TG 17:0_30:1

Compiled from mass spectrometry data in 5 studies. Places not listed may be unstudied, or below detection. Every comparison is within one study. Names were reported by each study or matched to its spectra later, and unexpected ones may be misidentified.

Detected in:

• blood plasma (Homo sapiens); 1 study
• MCF-7 cells (Homo sapiens); 1 study
• T-47D cells (Homo sapiens); 1 study
• A549 cells (Homo sapiens); 1 study
• liver (Mus musculus); 1 study

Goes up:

• bone marrow-derived macrophages from male C57BL/6J mice | TLR3 ligand (48 h) vs no ligand, both preloaded with acetylated LDL | 1.9× (n=4)
• bone marrow-derived macrophages from male C57BL/6J mice | TLR4 ligand (48 h) vs no ligand, both preloaded with acetylated LDL | 3.8× (n=4)
• bone marrow-derived macrophages from male C57BL/6J mice | TLR7 ligand (48 h) vs no ligand, both preloaded with acetylated LDL | 2.6× (n=4)

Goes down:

• human T-47D breast cancer cells | giredestrant plus palbociclib (7 days) vs DMSO | 2.1× (n=4)